**Pss, Phosphatidylserine synthase, Drosophila melanogaster**

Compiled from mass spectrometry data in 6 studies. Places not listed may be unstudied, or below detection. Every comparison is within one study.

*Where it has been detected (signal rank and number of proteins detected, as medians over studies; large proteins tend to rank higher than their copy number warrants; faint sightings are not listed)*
- larva	#1500 of 5000 (1 study)
- head	#1400 of 3600 (2 studies, 570 to 2200)
- S2R+ cells	#1900 of 4200 (1 study)
- prepupa	#2700 of 6900 (1 study)
- testis	#2800 of 5700 (1 study)

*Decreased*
- indirect flight muscles of adult Drosophila melanogaster | salm knockdown vs wild type | 2.6-fold (n=2)